Epidermal growth factor-like protein 7 (EGFL7) in Homo sapiens

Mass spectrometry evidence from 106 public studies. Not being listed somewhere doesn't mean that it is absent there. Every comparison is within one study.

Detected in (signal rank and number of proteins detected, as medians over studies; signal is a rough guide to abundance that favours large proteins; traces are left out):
lentoid bodies — no. 570 of 8700 (1 study)
iris — no. 750 of 2800 (1 study)
Kasumi-1 cells — no. 1500 of 5200 (2 studies, 1100 to 2000)
thoracic aorta — no. 1800 of 6800 (1 study)
hESC-derived organoids — no. 2000 of 7200 (1 study)
Huh7 xenograft tumor (Homo sapiens with Mus musculus) — no. 1600 of 4400 (1 study)
cardiac organoids — no. 2400 of 6600 (1 study)
liver — no. 2400 of 6200 (4 studies, 940 to 3800)
EA.hy926 cells — no. 2800 of 7900 (2 studies)
placental villi — no. 1800 of 3200 (1 study)
adrenal gland — no. 2600 of 6900 (2 studies, 2300 to 3000)
kidney organoids — no. 2000 of 3800 (2 studies, 1300 to 2800)
placental villi (Homo sapiens with Zika virus) — no. 1900 of 3200 (1 study)
liver endothelial cells — no. 3100 of 8400 (1 study)
HUVEC — no. 3000 of 7500 (2 studies, 2400 to 3500)
brain endothelial cells — no. 3200 of 8500 (1 study)
lung endothelial cells — no. 3300 of 8500 (1 study)
THP-1 macrophages — no. 2800 of 6000 (2 studies, 1300 to 4300)
kidney endothelial cells — no. 3400 of 8500 (1 study)
blood platelets — no. 2400 of 4100 (1 study)
aortic endothelial cells — no. 3600 of 8600 (1 study)
heart — no. 2500 of 4200 (1 study)
iPSC-derived cardiomyocytes — no. 3700 of 8500 (2 studies, 3600 to 3800)
cardiac endothelial cells — no. 3700 of 8400 (1 study)
craniopharyngioma — no. 3000 of 5300 (1 study)
2-cell embryo — no. 3300 of 6100 (1 study)
pancreatic neuroendocrine neoplasm — no. 3600 of 7000 (1 study)
MUTZ-3 cells — no. 2900 of 4200 (1 study)
melanoma — no. 3800 of 7300 (1 study)
embryoid bodies — no. 4400 of 9500 (1 study)
KYSE-270 cells — no. 4100 of 8300 (1 study)
HCT116 cells — no. 4000 of 7800 (9 studies, middle half 3800 to 4700)
KBM-7 cells — no. 4000 of 7500 (1 study)
TEX cells — no. 3900 of 6800 (1 study)
embryonic stem cells — no. 4100 of 7200 (1 study)
Huh7 cells — no. 4100 of 7300 (2 studies, 3200 to 5000)
blood outgrowth endothelial cells — no. 4400 of 8300 (1 study)
kidney tubules — no. 3400 of 5000 (1 study)
THP-1 macrophages (Homo sapiens with Vaccinia virus) — no. 4200 of 7200 (1 study)
THP-1 cells — no. 4000 of 6200 (6 studies, 3000 to 4500)
RKO cells — no. 4300 of 7100 (2 studies, 4200 to 4300)
valve interstitial cells — no. 4400 of 7600 (1 study)
endothelial colony forming cells — no. 5000 of 8300 (1 study)
induced pluripotent stem cells — no. 5000 of 8000 (3 studies, 4300 to 5100)
iPSC-derived cardiac cells — no. 4700 of 6800 (1 study)
SK-N-BE(2) cells — no. 4900 of 7600 (1 study)
K562 cells — no. 5400 of 8300 (2 studies, 5200 to 5600)
MCF7 cells — no. 5500 of 8600 (2 studies)
NCI-H660 cells — no. 6000 of 9500 (1 study)
HEK293 cells — no. 5900 of 8700 (3 studies, 4800 to 6300)
lung — no. 5900 of 8800 (1 study)

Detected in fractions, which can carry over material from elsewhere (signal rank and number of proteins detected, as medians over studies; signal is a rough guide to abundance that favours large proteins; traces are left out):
UM-UC-3 cells, extracellular matrix — no. 120 of 650 (1 study)
T24 cells, extracellular matrix — no. 240 of 880 (1 study)
HEK293T cells, extracellular vesicles — no. 550 of 4200 (1 study)
cerebral cortex, microvessels — no. 700 of 6100 (1 study)
kidney organoids, extracellular matrix — no. 780 of 3500 (1 study)
iPSC-derived cardiac fibroblast matrix, decellularized extracellular matrix — no. 1100 of 5700 (1 study)
HEK293 cells, exported nanoparticle-condensate complexes — no. 730 of 2500 (1 study)

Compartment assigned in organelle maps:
endoplasmic reticulum (UniProt gives secreted and extracellular space) — THP-1 cells
endoplasmic reticulum-Golgi intermediate compartment (UniProt gives secreted and extracellular space) — HEK293 cells

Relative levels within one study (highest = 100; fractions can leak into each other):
HCC1569 cells 100, HCC1187 cells 59, LCC2 cells 50, HCC1954 cells 42, down to HCC70 cells 14
BT-20 cells 100, MDA-MB-157 cells 97, MCF7 cells 96, HCC38 cells 67, down to HCC1419 cells 28
Kasumi-1 cells 100, THP-1 cells 18, MV4-11 cells 13, U-937 cells 6, down to HL-60 cells 6
NALL-1 cells 100, COG-LL-355h cells 82, REH cells 70, ALL-PO cells 61, down to CCRF-SB cells 2
KYSE-270 cells 100, SU.86.86 cells 3
fractions of MDA-MB-231 cells: small extracellular vesicles 100, motile vesicles 58, blebbisomes 39

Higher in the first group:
embryoid bodies vs iPSCs [embryoid bodies differentiated from human hi12 iPSCs vs human hi12 induced pluripotent stem cells]: 1.4× (n=3)
doxycycline-induced EWSR1-FLI1 knockdown vs untreated [human EW-22 Ewing sarcoma cells with doxycycline-inducible EWSR1-FLI1 shRNA]: 2.3× (n=3)
chronic heat stress 39 °C for 4 days vs 37 °C, wild type [human HEK293T cells]: 2.7× (n=3)
chronic heat stress 39 °C for 4 days vs 37 °C, Hsp90α knockout [human HEK293T cells]: 1.5× (n=3)
chronic heat stress 39 °C for 4 days vs 37 °C, Hsp90β knockout [human HEK293T cells]: 1.8× (n=3)
RSL3 vs vehicle (DMSO) [human HT-1080 fibrosarcoma cells]: 2.4× (n=3)
10 mM FAC vs untreated [human Huh7 hepatoma cells]: 1.8× (n=4)
10 mM FAC with copper vs untreated [human Huh7 hepatoma cells]: 1.9× (n=4)
day 60 vs day 5 of maturation, cTnC D65A mutant [human iPSC-derived cardiomyocytes]: 7.1× (n=3)
day 4 of differentiation vs day 0 iPSCs [human Ff-I01 iPSCs differentiated into hepatocyte-like cells in 2D culture]: 5.1× (n=2)
day 7 of differentiation vs day 0 iPSCs [human Ff-I01 iPSCs differentiated into hepatocyte-like cells in 2D culture]: 3.8× (n=3)
day 9 of differentiation vs day 0 iPSCs [human Ff-I01 iPSCs differentiated into hepatocyte-like cells in 2D culture]: 2.8× (n=3)
day 11 of differentiation vs day 0 iPSCs [human Ff-I01 iPSCs differentiated into hepatocyte-like cells in 2D culture]: 2.7× (n=3); this study has 3 more such comparisons
A-83-01 vs no inhibitor, both with TGFb [human LX2 hepatic stellate cells]: 1.6× (n=3)
STARD7 shRNA knockdown vs control shRNA [human MCF7 breast cancer cells]: 2.4× (n=3)
retinoic acid in 10% FBS for 6 days vs undifferentiated [human SH-SY5Y neuroblastoma cells]: quantified only in high RA d6 (n=3)
retinoic acid then retinoic acid plus TPA in 10% FBS for 6 days vs undifferentiated [human SH-SY5Y neuroblastoma cells]: quantified only in high RA/TPA d6 (n=3)

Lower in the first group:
adrenocortical tumour vs normal adrenal tissue [adrenal gland tissue from children]: 2.4× (n=32)
development group (neonates and infants) vs children and adults [brain microvessels isolated from post-mortem human cortex]: 3.2× (n=10)
Torin vs DMSO [cultured human cells (FamC set)]: 1.4× (n=4)
Torin plus CK2 inhibitor vs Torin alone [cultured human cells (FamB set)]: 1.4× (n=4)
doxycycline-induced EWSR1-FLI1 knockdown vs untreated [human EW-1 Ewing sarcoma cells with doxycycline-inducible EWSR1-FLI1 shRNA]: 2.3× (n=3)
auxin-induced UPF1 depletion (18 h) vs DMSO [human HCT116 cells with auxin-inducible degron-tagged UPF1]: 1.7× (n=5)
auxin-induced UPF1 depletion (24 h) vs DMSO [human HCT116 cells with auxin-inducible degron-tagged UPF1]: 2.1× (n=4)
KRAS G13D vs wild-type KRAS expression [human HEK293 Flp-In T-REx cells with tetracycline-induced KRAS-APEX2 fusion]: 1.7× (n=3)
hypoxia (1% O2, 1 week) vs normoxia (21% O2) [human HEK293 wild-type cells]: quantified only in Normoxia (n=3)
doxycycline-induced AFG3L2 E408Q vs uninduced (DMSO) [human HEK cells with inducible His-tagged AFG3L2]: 1.8× (n=5)
doxycycline-induced SPG7 E409Q vs uninduced (DMSO) [human HEK cells with inducible His-tagged SPG7]: 3.3× (n=5)
ATPAF1, ATPAF2 and FMC1 triple knockout vs wild type [mitoplasts from human HEK293 cells]: 2.5× (n=2)
PHD2 and GSTP1 double knockout vs control [human HT29 colorectal cancer cells]: 1.6× (n=3)
10 µM DUBTAC A1 (48 h) vs DMSO [human Huh7 cells]: 1.8× (n=3)
induced hepatocytes vs iPSCs, both control [induced hepatocytes differentiated from human iPSCs in culture vs human induced pluripotent stem cells]: quantified only in iPSC control (n=5)
day 7 of neuronal induction vs undifferentiated iPSCs [human iPSC-derived cells carrying doxycycline-inducible NGN2, cultured feeder-free]: quantified only in iPSC (n=3)
day 14 of neuronal induction vs undifferentiated iPSCs [human iPSC-derived cells carrying doxycycline-inducible NGN2, cultured feeder-free]: 2.3× (n=3)
day 3 of neuronal differentiation vs undifferentiated iPSCs [human KOLF2.1J iPSCs differentiated into neurons in culture]: 2.6× (n=5)
day 7 of neuronal differentiation vs undifferentiated iPSCs [human KOLF2.1J iPSCs differentiated into neurons in culture]: quantified only in day 0 (n=5)
day 10 of neuronal differentiation vs undifferentiated iPSCs [human KOLF2.1J iPSCs differentiated into neurons in culture]: quantified only in day 0 (n=5)
day 14 of neuronal differentiation vs undifferentiated iPSCs [human KOLF2.1J iPSCs differentiated into neurons in culture]: quantified only in day 0 (n=5)
day 21 of neuronal differentiation vs undifferentiated iPSCs [human KOLF2.1J iPSCs differentiated into neurons in culture]: quantified only in day 0 (n=5)
imatinib-resistant K562IR vs imatinib-sensitive K562 [exosomes from human K562 chronic myeloid leukemia cells]: quantified only in sensitive (n=5)
compound T (48 h) vs DMSO [human LNCaP cells]: 1.7× (n=3)
day 15 of differentiation vs day 0, wild type [human LUHMES cells differentiated towards neurons in culture]: 3.8× (n=3)
squamous cell carcinoma vs adenocarcinoma [early-stage non-small cell lung cancer tumours]: 1.5× (n=32)
IFN-γ (48 h) vs no IFN-γ, both with negative control siRNA [human NCI-H1944 lung adenocarcinoma cells]: 1.4× (n=3)
IFN-γ (24 h) vs no IFN-γ, both with PTP4A1 siRNA [human NCI-H1944 lung adenocarcinoma cells]: 1.5× (n=3)
IFN-γ (48 h) vs no IFN-γ, both with PTP4A1 siRNA [human NCI-H1944 lung adenocarcinoma cells]: 1.5× (n=3)
CDS2 knockout vs control sgRNA [human NCI-H2030 lung cancer cells]: 2.7× (n=4)
doxycycline-induced EWSR1-FLI1 knockdown vs untreated [human SK-ES-1 Ewing sarcoma cells with doxycycline-inducible EWSR1-FLI1 shRNA]: 1.8× (n=3)
hypoxia vs normoxia, both at pH 6.4 [human SW1222 colorectal cancer cells]: 3.3× (n=3)
acidic pH 6.4 vs pH 7.4, both in hypoxia [human SW1222 colorectal cancer cells]: 6.8× (n=3)
PMA-differentiated M0 macrophages vs undifferentiated THP-1 monocytes [PMA-differentiated human THP-1 macrophages vs human THP-1 cells]: quantified only in THP-1 monocytes (n=3)
2% DMSO vs N2B27 medium without DMSO [human naive pluripotent stem cells differentiated in 2D culture toward trophectoderm]: 1.8×

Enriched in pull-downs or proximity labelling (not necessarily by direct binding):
guanidine-extracted ECM-enriched fraction vs tissue lysis buffer soluble fraction [engineered vascular tissues (fibrin-based 3D hydrogels) from primary human aortic smooth muscle cells, deglycosylated]: 5.9× (n=7)
anti-p62 immunoprecipitation vs IgG control, parental cells with DMSO [immunoprecipitates from human HCT116 colon carcinoma cells]: quantified only in WT p62 DMSO (n=4)

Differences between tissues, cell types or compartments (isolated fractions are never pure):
late vs early endosomes, infected without amphotericin B [Homo sapiens A549 cells]: 3.1× lower (n=3)
blood outgrowth endothelial cells vs umbilical vein endothelial cells, both untreated [Homo sapiens]: 2.7× lower (n=3)
MoVes vs small EVs [extracellular vesicles from human MDA-MB-231 breast cancer cells]: 1.6× lower (n=3)